**Gys2, Glycogen [starch] synthase, liver in Mus musculus**

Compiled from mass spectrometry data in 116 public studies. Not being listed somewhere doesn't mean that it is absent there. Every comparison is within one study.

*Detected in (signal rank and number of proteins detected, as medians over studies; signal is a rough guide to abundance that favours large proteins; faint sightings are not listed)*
  quadriceps muscle  rank 240 of 4000 (1 study)
  liver  rank 530 of 4500 (95 studies, middle half 400 to 710)
  adipose tissue  rank 990 of 6500 (1 study)
  hepatocytes  rank 1200 of 5300 (4 studies, 340 to 1800)
  brown adipose tissue  rank 1100 of 4500 (6 studies, 250 to 1800)
  fetal liver HSPCs  rank 1400 of 3300 (1 study)
  primary hepatocytes  rank 1700 of 4900 (2 studies, 1200 to 2200)
  subcutaneous adipose tissue  rank 3200 of 8700 (1 study)
  visceral adipose tissue  rank 3600 of 8700 (1 study)
  hypothalamus  rank 3200 of 6300 (1 study)
  epididymal white adipose tissue  rank 3100 of 6200 (3 studies, 2300 to 4200)
  spleen  rank 4100 of 8800 (2 studies, 2200 to 6000)
  subcutaneous white adipose tissue  rank 3500 of 6100 (3 studies, 3500 to 4900)
  gonadal white adipocytes  rank 4300 of 7600 (1 study)

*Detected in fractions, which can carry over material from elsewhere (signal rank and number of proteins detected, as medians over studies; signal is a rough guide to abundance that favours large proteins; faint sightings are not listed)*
  liver, post-nuclear supernatant  rank 360 of 3800 (1 study)
  liver, nuclear extract  rank 560 of 6500 (1 study)
  liver, cytoplasm  rank 680 of 6600 (1 study)
  liver, extracellular matrix  rank 550 of 2800 (1 study)
  liver, membranes  rank 710 of 3500 (1 study)
  liver, nucleus  rank 820 of 2800 (1 study)

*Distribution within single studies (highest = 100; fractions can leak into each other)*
  liver 100, kidney 14, brain 12
  liver 100, kidney 13, brain 13
  liver 100, subcutaneous white adipose tissue 26, gonadal adipose tissue 16

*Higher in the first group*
  inguinal white adipose tissue of adult male C57BL/6J mice; high-fat diet-induced obesity vs chow-fed control: 1.5-fold (n=5)
  kidney of C57BL/6J mice; 4 weeks vs 1 week of age: quantified only in 4 weeks (n=10)
  liver of male C57BL/6 mice; NPLC0393 vs no NPLC0393, both with CCl4: 1.8-fold (n=3)
  liver of C57BL/6J mice; 4 weeks vs 1 week of age: 1.7-fold (n=10)
  oocytes isolated from mouse ovaries; postnatal day 5 vs day 2: quantified only in P5 (n=6)
  subcutaneous white adipose tissue of male C57BL/6J mice; cold (5 °C) vs thermoneutral (30 °C), 3 weeks: 4.9-fold (n=5)
  visceral white adipose tissue of adult male C57BL/6 mice; high-fat diet vs control diet: 2.1-fold (n=6)
  visceral white adipose tissue of adult male C57BL/6 mice; high-fat diet in low responders vs control diet: 2.2-fold (n=6)
  white adipose tissue of mice; 5% protein vs 20% protein diet, both high-carbohydrate, wild type: 4.2-fold (n=4)

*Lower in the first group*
  interscapular brown adipose tissue of mice; high-fat diet vs normal chow diet: 1.8-fold (n=4)
  medium conditioned for 24 h by gonadal white adipose tissue adipocytes from high-fat-diet-fed mice; medium from Atg7 knockout adipocytes vs medium from wild type adipocytes, both on high-fat diet: 2-fold (n=4)
  primary hepatocytes isolated from mouse liver, cultured; Lrrc58 siRNA B vs scramble siRNA: 1.3-fold (n=5)
  kidney of male mice; ischemia-reperfusion injury vs sham, both on methionine-deprived diet: 1.6-fold (n=3)
  mitochondria isolated from liver of adult C3H/HeJ mice; DEN-induced tumor vs saline-treated liver: 2.2-fold (n=8)
  liver of C57BL/6N-background mice; Apc/Smad4 intestinal cancer cachexia vs wild-type littermates, females: 1.4-fold (n=2)
  liver of C57BL/6N-background mice; Apc/Smad4 intestinal cancer cachexia vs wild-type littermates, males: 2-fold (n=2)
  liver of BALB/c nude mice; SEKI melanoma xenograft cachexia vs tumour-free controls, females: 1.8-fold (n=2)
  liver of BALB/c nude mice; SEKI melanoma xenograft cachexia vs tumour-free controls, males: 1.8-fold (n=2)
  liver of male C57BL/6 mice; CCl4 vs olive oil control: 2-fold (n=3)
  liver of LAP-tTA/tetO-MYC mice; MYC-driven hepatocellular carcinoma (MYC on) vs normal liver (MYC off): 2-fold (n=9)
  liver of mice; HPRT1 DsiRNA lipid nanoparticles vs no lipid nanoparticles, LDLR knockout: 4.5-fold (n=3)
  livers of adult female mice after 24 h fasting; hepatocyte Tsc1 knockout with RagA GTP vs wild type: 2.2-fold (n=4)
  liver of mice; advanced NASH (fibrotic) vs normal: 1.6-fold (n=8)
  liver of aged male C57BL/6J mice; polypharmacy vs untreated control: 1.6-fold (n=8)
  liver of mice; liver-specific Lonp1 knockout vs wild type: 3.9-fold (n=3)
  cytoplasmic fraction of livers from 3-month-old C57BL/6 mice; hepatocyte-specific Atg7 knockout vs control: 2.9-fold
  liver of adult male CD2F1 mice; C26 tumour-bearing cachexia vs PBS control, both vehicle-treated: 1.9-fold (n=4)
  liver of mice; partial hepatectomy vs control: 1.7-fold (n=7)

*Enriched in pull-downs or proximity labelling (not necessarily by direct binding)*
  chromatin immunoprecipitates from formaldehyde-crosslinked lung of C57BL/6N mice; CLOCK pull-down vs IgG control, ZT7: quantified only in CLOCK ZT7 (n=3)

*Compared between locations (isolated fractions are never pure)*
  Mus musculus nuclear extract; kidney vs liver, ZT4: 51-fold lower (n=3)
  Mus musculus nuclear extract; kidney vs liver, ZT7: 48-fold lower (n=3)
  Mus musculus nuclear extract; kidney vs liver, ZT10: 9.9-fold lower (n=3)
  hepatocytes sorted by CD73 and E-cadherin from mouse liver; lobule layer 8 vs lobule layer 1: 2.2-fold higher (n=5)
  Mus musculus; liver vs brain: 8.2-fold higher (n=2)
  Mus musculus; liver vs brain: 7.9-fold higher (n=2)
  Mus musculus nuclear extract; lung vs liver, ZT7: 44-fold lower (n=3)

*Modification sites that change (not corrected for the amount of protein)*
  S627 phosphorylation (Q8VCB3): liver of mice; long-acting glucagon analogue vs vehicle, chow diet: 1.9-fold lower (n=4)
  S8 phosphorylation (Q8VCB3): liver of mice; long-acting glucagon analogue vs vehicle, chow diet: 1.7-fold lower (n=4)